## Decr1 2,4-dienoyl-CoA reductase [(3E)-enoyl-CoA-producing], mitochondrial, Rattus norvegicus [Q64591]

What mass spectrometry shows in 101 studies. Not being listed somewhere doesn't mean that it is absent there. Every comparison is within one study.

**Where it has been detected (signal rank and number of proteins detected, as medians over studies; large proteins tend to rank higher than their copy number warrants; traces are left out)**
• left ventricle; no. 110 of 5400 (1 study)
• right atrium; no. 160 of 5700 (1 study)
• left atrium; no. 160 of 5600 (1 study)
• heart ventricle; no. 100 of 2100 (1 study)
• liver; no. 140 of 3300 (13 studies, middle half 89 to 170)
• primary hepatocytes; no. 140 of 2200 (1 study)
• right ventricle; no. 170 of 3200 (2 studies, 90 to 240)
• atrial cardiomyocytes; no. 200 of 4400 (1 study)
• liver microtissues; no. 95 of 880 (1 study)
• heart left ventricle; no. 180 of 3300 (5 studies, 160 to 330)
• kidney tubules; no. 270 of 5900 (1 study)
• kidney; no. 230 of 4000 (6 studies, 130 to 300)
• heart; no. 190 of 2100 (14 studies, middle half 140 to 240)
• glomerulus; no. 370 of 6200 (1 study)
• R28 cells; no. 430 of 4200 (1 study)
• ovary; no. 450 of 2400 (1 study)
• cerebellar white matter; no. 720 of 4900 (1 study)
• submandibular gland; no. 700 of 4700 (1 study)
• lung; no. 750 of 5100 (3 studies, 650 to 980)
• testis; no. 590 of 3000 (4 studies, 540 to 750)
• muscle; no. 410 of 1400 (1 study)
• trigeminal ganglion; no. 830 of 4800 (1 study)
• prostate; no. 790 of 3900 (1 study)
• INS-1 832/13 cells; no. 760 of 3200 (1 study)
• cochlea; no. 620 of 2000 (1 study)
• cardiomyocyte-neuron co-culture; no. 710 of 2500 (1 study)
• skeletal muscle; no. 730 of 2600 (2 studies, 390 to 1100)
• cardiomyocytes; no. 880 of 3500 (4 studies, 400 to 1400)
• primitive heart tube; no. 1300 of 7100 (1 study)
• tibialis anterior muscle; no. 400 of 640 (1 study)
• spleen; no. 840 of 2600 (1 study)
• cerebellum molecular layer; no. 1200 of 5100 (1 study)
• Sertoli cells; no. 1100 of 4400 (1 study)
• oligodendrocyte precursor cells; no. 1000 of 3400 (1 study)
• spinal cord; no. 1300 of 5500 (4 studies, 1000 to 2400)
• plantaris muscle; no. 650 of 1100 (1 study)
• lateral septum; no. 1200 of 3800 (1 study)
• thymus; no. 1200 of 3800 (1 study)
• brain; no. 1200 of 3300 (8 studies, middle half 920 to 1700)
• INS-1 cells; no. 1500 of 5000 (1 study)
• PC12 cells; no. 1300 of 3700 (2 studies, 1300 to 1400)
• heart primordium; no. 1800 of 7200 (1 study)
• INS-1E cells; no. 2200 of 10000 (1 study)
• frontal cortex; no. 1700 of 5800 (2 studies)
• bone marrow mesenchymal stromal cells; no. 1900 of 7300 (1 study)
• colon; no. 970 of 1800 (1 study)
• RCS cells; no. 1300 of 3400 (1 study)
• spinal dorsal horn; no. 1000 of 1700 (1 study)
• hippocampus; no. 1700 of 4800 (7 studies, 1500 to 2800)
• cultured neuronal cells; no. 2100 of 6300 (1 study)
• cerebral cortex; no. 1600 of 3900 (1 study)
• astrocytes; no. 1600 of 3700 (1 study)
• medial amygdala; no. 1900 of 4500 (1 study)
• cortical neurons; no. 2000 of 4700 (1 study)
• NR8383 cells; no. 2200 of 6000 (1 study)
• neocortex; no. 1700 of 3300 (1 study)
• cardiac fibroblasts; no. 1600 of 2800 (1 study)
• spermatocytes; no. 2300 of 4300 (1 study)
• neurointermediate lobe of pituitary; no. 3600 of 7400 (2 studies, 3300 to 4000)

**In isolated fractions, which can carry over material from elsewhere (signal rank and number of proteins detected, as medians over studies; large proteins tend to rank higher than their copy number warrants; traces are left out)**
• outer renal cortex, depleted of abundant proteins; no. 86 of 1500 (1 study)
• juxtamedullary renal cortex, depleted of abundant proteins; no. 100 of 1500 (1 study)
• right ventricle, mitochondria; no. 200 of 2500 (1 study)
• kidney, mitochondria; no. 190 of 810 (1 study)
• cardiomyocytes, membranes and myofilaments; no. 400 of 1500 (1 study)
• INS-1E cells, membranes; no. 1100 of 9300 (1 study)
• liver, microsomes; no. 970 of 5400 (1 study)
• frontal cortex, synaptosomes; no. 1100 of 6700 (1 study)
• hippocampus, synaptoneurosomes; no. 1000 of 3800 (1 study)

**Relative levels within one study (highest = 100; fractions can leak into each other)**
• right ventricle 100, left ventricle 89, right atrium 40, left atrium 38
• heart 100, liver 56, kidney 30, skeletal muscle 9, down to spleen 3
• kidney 100, testis 24, lung 16, skeletal muscle 14
• liver 100, kidney 77, testis 16, brain 11
• angiotumoroids 100, microvascular fragment spheroids 66, tumor cell spheroids 48
• fractions of INS-1E cells: membranes 100, whole 42, nucleus 19

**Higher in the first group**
• angiotumoroids of primary rat breast tumor cells co-cultured with adipose-derived microvascular fragments in low-attachment culture vs spheroids of primary rat breast tumor cells grown in low-attachment culture | angiotumoroid (tumor cells plus microvascular fragments) vs tumor cell spheroid | 1.9x (n=4)
• right brain hemisphere of postnatal day 7 Wistar rat pups | hypoxia-ischemia with placebo vs sham surgery | 1.8x (n=12)
• right cerebral cortex of adult rats | MCAO with 14 days reperfusion vs sham | 1.6x (n=4)
• heart tissue of about 20-week-old ZSF1 rats fed a Purina diet | ZSF1 obese (HFpEF) vs ZSF1 lean | 2x (n=3)
• membrane-enriched fraction of rat L6 myoblast cell line differentiated into myotubes | 3 days of differentiation vs undifferentiated myoblasts | 1.5x (n=3)
• membrane-enriched fraction of rat L6 myoblast cell line differentiated into myotubes | 7-day myotubes vs undifferentiated myoblasts | 2.9x (n=3)

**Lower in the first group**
• heart tissue of rats | myocardial infarction vs sham operation, 15 days after operation | 2x (n=3)
• heart tissue of rats | 15 days vs day of myocardial infarction, untreated | 1.9x (n=3)
• hearts of young Sprague-Dawley rats, males and females pooled | doxorubicin vs saline | 1.5x (n=6)

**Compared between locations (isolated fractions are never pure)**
• Rattus norvegicus | brain vs liver | 9.4x lower (n=3)
• Rattus norvegicus | C6 glioma cells vs astrocytes | 1.6x lower (n=11)
• Rattus norvegicus | cardiac fibroblasts vs cardiomyocytes | 4.3x lower (n=3)
• Rattus norvegicus INS-1E cells | membrane fraction vs total lysate | 1.9x higher (n=3)
• Rattus norvegicus INS-1E cells | nucleus vs total lysate | 2.1x lower (n=3)
• Rattus norvegicus | kidney vs lung | 10x higher (n=8, technical repeats)
• Rattus norvegicus | tubules vs glomeruli, after ex vivo perifusion | 2x higher (n=3)
• heart tissue of rats | left atrium vs left ventricle | 2.3x lower (n=3)
• Rattus norvegicus | liver vs brain | 16x higher (n=8, technical repeats)
• Rattus norvegicus | lung vs kidney | 6.6x lower (n=4)
• Rattus norvegicus | skeletal muscle vs liver, both fresh frozen | 4.3x lower (n=4)
• heart tissue of rats | right atrium vs right ventricle | 2.5x lower (n=3)
• Rattus norvegicus | skeletal muscle vs heart | 9.5x lower (n=8, technical repeats)
• Rattus norvegicus | leg muscle vs kidney | 6.5x lower (n=4)
• Rattus norvegicus | testis vs liver, both fresh frozen | 6.4x lower (n=4)
• Rattus norvegicus | testis vs kidney | 4x lower (n=4)
• Rattus norvegicus | testis vs liver | 5.5x lower (n=3)